## MSMEG_4396 (Isochorismatase hydrolase) in Mycolicibacterium smegmatis

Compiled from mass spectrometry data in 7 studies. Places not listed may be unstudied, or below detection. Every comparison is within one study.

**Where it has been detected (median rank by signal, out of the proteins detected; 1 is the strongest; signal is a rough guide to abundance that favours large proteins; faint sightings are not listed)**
• cultured cells	#580 of 2800 (7 studies, 150 to 1200)

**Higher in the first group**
• riboflavin supplementation vs none [Mycolicibacterium smegmatis wild-type cells grown to mid-log phase in 7H9 medium]: 2.6x (n=3)

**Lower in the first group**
• heat shock 45 °C for 3 h vs 37 °C, wild type [Mycolicibacterium smegmatis MC2 155 cultures grown in 7H9 medium]: 2.6x (n=3)